# Arabidopsis thaliana DEAD-box ATP-dependent RNA helicase 53, mitochondrial (RH53) [Q9LUW5]

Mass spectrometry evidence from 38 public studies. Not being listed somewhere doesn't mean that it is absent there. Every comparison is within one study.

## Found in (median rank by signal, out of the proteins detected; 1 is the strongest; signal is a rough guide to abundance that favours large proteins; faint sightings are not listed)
cell suspension culture; #180 of 4800 (1 study)
cultured cells; #480 of 3500 (3 studies, 400 to 1000)
embryo; #610 of 1900 (1 study)
mature pollen; #1400 of 3700 (1 study)
seed; #2100 of 7800 (1 study)
whole plant; #1800 of 4800 (4 studies, 920 to 3400)
seedling; #1900 of 5300 (8 studies, middle half 1300 to 2600)
root; #2800 of 6600 (5 studies, 1600 to 3600)
rosette; #2400 of 4600 (2 studies, 1800 to 3000)
shoot; #2700 of 4400 (3 studies, 2100 to 3300)

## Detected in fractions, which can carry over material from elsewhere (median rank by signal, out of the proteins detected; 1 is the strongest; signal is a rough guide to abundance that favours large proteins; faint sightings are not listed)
cultured cells, clathrin-coated vesicles; #420 of 3400 (1 study)
cell suspension culture, soluble fraction; #680 of 6000 (1 study)
inflorescence, nuclei-enriched extract; #560 of 3200 (1 study)
root, plasma membrane; #1300 of 4800 (1 study)

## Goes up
ciaf1-1 mutant vs wild type Col-0, in leaves of mature rosette of Arabidopsis thaliana: 1.4× (n=2)
pNHP1 line vs wild type, in leaves of 28-day-old Arabidopsis thaliana plants: 7.1× (n=3)
pNHP2 line vs wild type, in leaves of 28-day-old Arabidopsis thaliana plants: 7× (n=3)
proUBQ10::sfGFP-MfnG (OMY-producing) vs wild type, in shoots of 14-day-old Arabidopsis thaliana seedlings grown on MS Gelzan plates: 1.6× (n=3)

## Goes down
72 h vs 48 h after imbibition, in seeds of Arabidopsis thaliana Col-0: 4.3× (n=3)
nitrogen starvation vs control with nitrogen, in Arabidopsis thaliana Col-0 plants: 3.5× (n=4)
nitrogen starvation vs control with nitrogen, in atg5 knockout, in Arabidopsis thaliana plants: 2.2× (n=4)
carbon starvation vs control with carbon, in atg7 knockout, in Arabidopsis thaliana plants: 3.4× (n=4)
nitrogen starvation vs control with nitrogen, in atg7 knockout, in Arabidopsis thaliana plants: 4.8× (n=4); this study has 2 more such comparisons

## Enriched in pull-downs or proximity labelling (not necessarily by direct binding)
SPL-GFP anti-GFP pull-down vs input, in anti-GFP pull-downs from nuclear extracts of induced inflorescences of Arabidopsis thaliana pSPL:SPL-GFP pAP1:AP1-GR ap1 cal plants at 9 days after induction vs nuclear extracts of induced inflorescences of Arabidopsis thaliana pSPL:SPL-GFP pAP1:AP1-GR ap1 cal plants at 9 days after induction: 4.5× (n=4)
M1-linked tetraubiquitin pull-down vs monoubiquitin, in pull-downs from leaves of four-week-old Arabidopsis thaliana plants 24 h after spraying with 0.5 mM salicylic acid: 2.1× (n=3)
mtIF3-HA pull-down vs wild-type control pull-down, in anti-HA pull-downs from mitochondria purified from Arabidopsis thaliana: 5.4× (n=2)
GFP-AGO1 pull-down vs Col-0 (no GFP) control pull-down, both after 1 h at 37°C, in anti-GFP pull-downs from Arabidopsis thaliana seedlings: 27× (n=4)
Turbo-FMT pull-down vs Turbo-YFP pull-down, in streptavidin pull-downs of biotinylated proteins from Arabidopsis thaliana seedlings: 4.8× (n=3)